## Pyrococcus furiosus proteome after 1 h of severe heat shock versus unstressed cells

Pyrococcus furiosus, a hyperthermophilic archaeon that grows best near 100 °C, was subjected to severe heat shock for 1 hour and compared with cells kept at normal growth temperature. Heat stress in archaea triggers production of small heat shock proteins and the thermosome chaperonin, and can cause accumulation of compatible solutes.

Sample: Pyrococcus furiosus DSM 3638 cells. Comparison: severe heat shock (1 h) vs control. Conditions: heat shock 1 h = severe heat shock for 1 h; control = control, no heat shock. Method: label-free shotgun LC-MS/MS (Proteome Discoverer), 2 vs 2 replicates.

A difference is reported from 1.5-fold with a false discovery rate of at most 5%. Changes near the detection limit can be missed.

Of 838 proteins tested, 28 were higher and 53 lower in “heat shock 1 h” than in “control”.

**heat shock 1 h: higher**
- PF0624 hypothetical protein PF0624; 5-fold, 2/2 agree
- PF0544 hypothetical protein PF0544; 4.1-fold, 2/2 agree
- PF1883 small heat shock protein; 3.7-fold, 2/2 agree
- PF1278 Dihydroneopterin monophosphate aldolase; 2.6-fold, 2/2 agree
- PF1616 myo-inositol-1-phosphate synthase; 2.4-fold, 2/2 agree
- PF1855 Putative transcription-associated protein TFIIS; 2-fold, 2/2 agree
- cobB NAD-dependent protein deacylase; 2-fold, 2/2 agree
- nadB L-aspartate oxidase; 1.9-fold, 2/2 agree
- PF1447 NADH dehydrogenase subunit; 1.9-fold, 2/2 agree
- PF1243 hypothetical protein PF1243; 1.9-fold, 2/2 agree
- PF0963 Cell division control protein 48, AAA family; 1.9-fold, 2/2 agree
- PF1199 hypothetical protein PF1199; 1.8-fold, 2/2 agree
- PF1828 hypothetical protein PF1828; 1.8-fold, 2/2 agree
- PF1381 UPF0179 protein PF1381; 1.7-fold, 2/2 agree
- PF1882 Cell division control protein 48, AAA family; 1.7-fold, 2/2 agree
- PF1042 hypothetical protein PF1042; 1.7-fold, 2/2 agree
- PF1932 hypothetical protein PF1932; 1.7-fold, 2/2 agree
- rfcL Replication factor C large subunit; 1.6-fold, 2/2 agree
- PF1594 Dolichol-phosphate mannose synthase; 1.6-fold, 2/2 agree
- PF0985 hypothetical protein PF0985; 1.6-fold, 2/2 agree
- PF0060 NOP5/NOP56 related protein; 1.6-fold, 2/2 agree
- shyD Sulfhydrogenase 2 subunit delta; 1.6-fold, 2/2 agree
- nep1 Ribosomal RNA small subunit methyltransferase Nep1; 1.5-fold, 2/2 agree
- PF0165 Hydrolase related to 2-haloalkanoic acid dehalogenase; 1.5-fold, 2/2 agree
- ppa Inorganic pyrophosphatase; 1.5-fold, 2/2 agree
- egsA Glycerol-1-phosphate dehydrogenase [NAD(P)+]; 1.5-fold, 2/2 agree
- PF2053 Uncharacterized HTH-type transcriptional regulator PF2053; 1.5-fold, 2/2 agree
- PF1974 thermosome, single subunit; 1.5-fold, 2/2 agree

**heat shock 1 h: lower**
- ftsZ2 Cell division protein FtsZ 2; 36-fold, 2/2 agree
- PF0798 Glycosyl transferase; 30-fold, 2/2 agree
- PF1053 aspartokinase II alpha subunit; 10-fold, 2/2 agree
- PF0727 hypothetical protein PF0727; 6.2-fold, 2/2 agree
- PF0247 putative hth transcription regulator; 5.8-fold, 2/2 agree
- PF1605 hypothetical protein PF1605; 4.1-fold, 2/2 agree
- PF2025 hypothetical protein PF2025; 3.6-fold, 2/2 agree
- PF1913 hypothetical protein PF1913; 3.3-fold, 2/2 agree
- thrB Homoserine kinase; 2.9-fold, 2/2 agree
- argH Argininosuccinate lyase; 2.8-fold, 2/2 agree
- PF0794 UDP-N-acetylglucosamine 2-epimerase; 2.7-fold, 2/2 agree
- PF1972 hypothetical protein PF1972; 2.7-fold, 2/2 agree
- PF0096 hypothetical protein PF0096; 2.6-fold, 2/2 agree
- PF1229 Glycosylase putative; 2.4-fold, 2/2 agree
- PF0367 hypothetical protein PF0367; 2.4-fold, 2/2 agree
- smc Chromosome partition protein Smc; 2.4-fold, 2/2 agree
- PF1971 Anaerobic ribonucleoside-triphosphate reductase; 2.3-fold, 2/2 agree
- PF0725 hypothetical protein PF0725; 2.3-fold, 2/2 agree
- PF1386 hypothetical protein PF1386; 2.3-fold, 2/2 agree
- PF0791 hypothetical protein PF0791; 2.2-fold, 2/2 agree
- PF1022 transcriptional regulatory protein, asnC family; 2.2-fold, 2/2 agree
- PF0704 hypothetical protein PF0704; 2.1-fold, 2/2 agree
- PF0633 hypothetical protein PF0633; 2.1-fold, 2/2 agree
- PF0190 hypothetical protein PF0190; 2.1-fold, 2/2 agree
- ppcA Phosphoenolpyruvate carboxylase; 2.1-fold, 2/2 agree
- PF1483 hypothetical protein PF1483; 2.1-fold, 2/2 agree
- PF1674 hypothetical protein PF1674; 2-fold, 2/2 agree
- PF0261 hypothetical protein PF0261; 2-fold, 2/2 agree
- PF1954 hypothetical protein PF1954; 1.9-fold, 2/2 agree
- rpo1C DNA-directed RNA polymerase subunit Rpo1C; 1.9-fold, 2/2 agree
- rrp42 Exosome complex component Rrp42; 1.9-fold, 2/2 agree
- PF0144 hypothetical protein PF0144; 1.9-fold, 2/2 agree
- PF0399 Member of s1p family of ribosomal proteins; 1.9-fold, 2/2 agree
- PF1682 Ribosomal protein S6 modification protein; 1.8-fold, 2/2 agree
- PF0418 methanol dehydrogenase regulatory protein; 1.8-fold, 2/2 agree
- PF0483 hypothetical protein PF0483; 1.8-fold, 2/2 agree
- PF1927 hypothetical protein PF1927; 1.8-fold, 2/2 agree
- cmr1-2 CRISPR system Cmr subunit Cmr1-2; 1.8-fold, 2/2 agree
- speH S-adenosylmethionine decarboxylase proenzyme; 1.7-fold, 2/2 agree
- PF1394 Phosphoglycerate dehydrogenase; 1.7-fold, 2/2 agree
- PF1604 hypothetical protein PF1604; 1.7-fold, 2/2 agree
- PF0548 hydrogenase expression/formation protein; 1.7-fold, 2/2 agree
- lysK Putative [LysW]-lysine/[LysW]-ornithine hydrolase; 1.6-fold, 2/2 agree
- PF1411 Dipeptide transport ATP-binding protein; 1.6-fold, 2/2 agree
- PF0609 hypothetical protein PF0609; 1.6-fold, 2/2 agree
- PF0972 Hydroxymethylglutaryl-CoA synthase; 1.6-fold, 2/2 agree
- PF1487 Putative thiamin biosynthesis protein thiI; 1.6-fold, 2/2 agree
- PF1915 hypothetical protein PF1915; 1.6-fold, 2/2 agree
- PF1667 partial methionyl-tRNA synthetase - matches COOH terminus; 1.6-fold, 2/2 agree
- PF0122 Ribose 1,5-bisphosphate isomerase; 1.5-fold, 2/2 agree
- PF1453 hypothetical protein PF1453; 1.5-fold, 2/2 agree
- PF1548 hypothetical protein PF1548; 1.5-fold, 2/2 agree
- PF0041 Putative oxidative cyclase; 1.5-fold, 2/2 agree

The small heat shock protein PF1883, the thermosome and two CDC48-family AAA ATPases are raised, consistent with a protein-folding stress response. Myo-inositol-1-phosphate synthase, the first enzyme toward the compatible solute di-myo-inositol phosphate, is up 2.4-fold. Among decreases, cell division protein FtsZ2 drops sharply, as do aspartokinase, homoserine kinase and argininosuccinate lyase from amino acid biosynthesis.